**RPL6A – Large ribosomal subunit protein eL6A, Saccharomyces cerevisiae**

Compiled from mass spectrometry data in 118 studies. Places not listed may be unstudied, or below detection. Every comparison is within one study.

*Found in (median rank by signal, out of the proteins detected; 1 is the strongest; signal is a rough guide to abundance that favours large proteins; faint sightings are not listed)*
cultured cells [no. 200 of 2800 (94 studies, middle half 110 to 310)]
meiotic cells [no. 520 of 2600 (1 study)]
yeast bread (Triticum aestivum with Saccharomyces cerevisiae) [no. 380 of 1400 (1 study)]
colonies [no. 580 of 2500 (1 study)]

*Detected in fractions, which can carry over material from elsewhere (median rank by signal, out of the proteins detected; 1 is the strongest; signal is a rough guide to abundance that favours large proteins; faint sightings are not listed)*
cultured cells, 78,000 g pellet [no. 87 of 2800 (1 study)]
cultured cells, 24,000 g pellet [no. 100 of 3400 (1 study)]
cultured cells, 12,000 g pellet [no. 130 of 3600 (1 study)]
cultured cells, 1,000 g pellet [no. 160 of 3900 (1 study)]
cultured cells, cytosol [no. 140 of 2600 (1 study)]
cultured cells, monosome fraction F1 [no. 90 of 1000 (1 study)]
cultured cells, 6,000 g pellet [no. 180 of 4000 (1 study)]
cultured cells, soluble fraction [no. 130 of 1800 (3 studies, 100 to 200)]
cultured cells, polysome fraction F4 [no. 89 of 810 (1 study)]
cultured cells, insoluble fraction [no. 180 of 3000 (2 studies, 140 to 210)]
cultured cells, chromatin [no. 220 of 4300 (2 studies, 94 to 350)]
cultured cells, 3,000 g pellet [no. 210 of 3900 (1 study)]
cultured cells, polysome fraction F3 [no. 100 of 840 (1 study)]
cultured cells, heavy polysome fraction F5 [no. 98 of 680 (1 study)]
cultured cells, size-exclusion fraction 5 (high molecular weight) [no. 120 of 610 (1 study)]
cultured cells, size-exclusion fraction 6 (high molecular weight) [no. 120 of 580 (1 study)]
cultured cells, polysome fraction F2 (disomes) [no. 150 of 920 (1 study)]
cultured cells, crude membranes [no. 370 of 3500 (1 study)]
cultured cells, nucleus [no. 390 of 3400 (2 studies, 150 to 620)]
cultured cells, ribosomes [no. 290 of 1900 (1 study)]
cultured cells, vacuoles [no. 320 of 2000 (2 studies, 280 to 370)]
cultured cells, mitochondria [no. 410 of 3000 (3 studies, 190 to 730)]
cultured cells, carbonate-washed membranes [no. 510 of 2900 (1 study)]

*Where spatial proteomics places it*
ribosome [yeast cells]

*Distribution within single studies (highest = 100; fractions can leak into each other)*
fractions of cultured cells: crude membranes 100, carbonate-washed membranes 83, whole 55, ER membranes, Rtn1 immunoisolation 35
fractions of cultured cells: 100 kDa filter retentate 100, 30 kDa filter retentate 23, 50 kDa filter retentate 9
fractions of cultured cells: 78,000 g pellet 100, 24,000 g pellet 40, cytosol 27, 12,000 g pellet 22, down to 6,000 g pellet 16

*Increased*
nitrogen limitation (C/N 50) vs carbon limitation — Saccharomyces cerevisiae chemostat cultures at dilution rate 0.2 per hour — 1.8× (n=2)
37 °C for 60 min vs 25 °C, wild type — Saccharomyces cerevisiae cells — 1.7× (n=3)
0.45 mM H2O2 (15 min) vs untreated, monosome fraction — sucrose gradient fractions of formaldehyde-crosslinked cytoplasmic extracts from Saccharomyces cerevisiae BY4741 cells — 5.3× (n=4)
10 mM 3-AT (15 min) vs untreated, monosome fraction — sucrose gradient fractions of formaldehyde-crosslinked cytoplasmic extracts from Saccharomyces cerevisiae BY4741 cells — 4.7× (n=4)
2 h recovery vs YPE growth, wild type — Saccharomyces cerevisiae cells — 1.5× (n=3)

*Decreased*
tunicamycin (4 h) vs untreated — wild-type Saccharomyces cerevisiae cells grown in SCD medium — 2× (n=4)
tunicamycin (4 h) vs untreated, in rpn4 deletion cells — wild-type Saccharomyces cerevisiae cells grown in SCD medium — 1.6× (n=4)
ups1Δ vs wild type — Saccharomyces cerevisiae cells grown in synthetic complete glucose medium — 1.6× (n=4)
42 °C for 60 min vs 25 °C, Hsf1-depleted Msn2/4-deleted cells — Saccharomyces cerevisiae cells — 2.9× (n=3)
Hsf1 depletion with Msn2/Msn4 deletion vs wild type, at 37 °C for 60 min — Saccharomyces cerevisiae cells — 1.7× (n=3)
10 h vs 0 h in sporulation medium — diploid SK1 budding yeast cells — 1.5× (n=3)
41°C for 4 h vs 25°C, in wild-type — Saccharomyces cerevisiae BY4741 cells grown in YPD — 1.5× (n=3)
8 mM DTT (2 h) vs untreated — whole-cell homogenate of Saccharomyces cerevisiae (strain SSY122) cells grown in SCD medium — 1.7× (n=3)
2 ug/ml tunicamycin (3 h) vs untreated — whole-cell homogenate of Saccharomyces cerevisiae (strain SSY122) cells grown in SCD medium — 1.7× (n=3)
ethanol vs glucose as carbon source, wild type — Saccharomyces cerevisiae cells — 1.6× (n=4)

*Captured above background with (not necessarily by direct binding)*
Nhp2-myc pull-down vs control pull-down — anti-myc immunoprecipitates from Saccharomyces cerevisiae cells — 9.5× (n=3)
Myc-tagged wild-type Stm1 pull-down vs control pull-down — anti-Myc pull-downs from Saccharomyces cerevisiae cells — 4.2× (n=3)
Myc-tagged N-terminal deletion Stm1 pull-down vs control pull-down — anti-Myc pull-downs from Saccharomyces cerevisiae cells — 2.8× (n=3)
Stm1 pull-down vs GFP control pull-down — anti-c-Myc pull-downs from Saccharomyces cerevisiae cells treated with cycloheximide — 28× (n=3)
Stm1 deltaIDR pull-down vs GFP control pull-down — anti-c-Myc pull-downs from Saccharomyces cerevisiae cells treated with cycloheximide — 22× (n=3)
Prp43-TAP pull-down vs untagged control pull-down — TAP pull-downs from Saccharomyces cerevisiae BY4741 cells grown in YPD — 3.5× (n=4)
Phb2-FLAG pull-down vs untagged wild-type control, LDS elution — anti-FLAG pull-downs from lysed mitochondria of Saccharomyces cerevisiae — 4.2× (n=3)

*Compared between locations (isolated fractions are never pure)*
pellet vs supernatant fraction, unstressed — high-speed sedimentation fractions of cross-linked lysate of Saccharomyces cerevisiae cells expressing Myc-tagged Tpk3 — 11× lower (n=3)
Elo3-isolated ER membranes vs whole cell lysate — Saccharomyces cerevisiae cells expressing Elo3 bait grown in SCD complete medium — 5.1× lower (n=3)
Rtn1-isolated ER membranes vs whole cell lysate — Saccharomyces cerevisiae cells expressing Rtn1 bait grown in SCD complete medium — 4.3× lower (n=3)

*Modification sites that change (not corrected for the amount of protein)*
S12 phosphorylation (Q02326): 8 days of starvation vs exponential growth, both untreated — Saccharomyces cerevisiae cells grown in SD medium — 61× higher (n=3)
S12 phosphorylation (Q02326): heat shock vs exponential growth, both untreated — Saccharomyces cerevisiae cells grown in SD medium — 2.1× higher (n=3)
S12 phosphorylation (Q02326): starvation vs exponential growth — Saccharomyces cerevisiae BY4741 cells — 2.7× higher (n=2)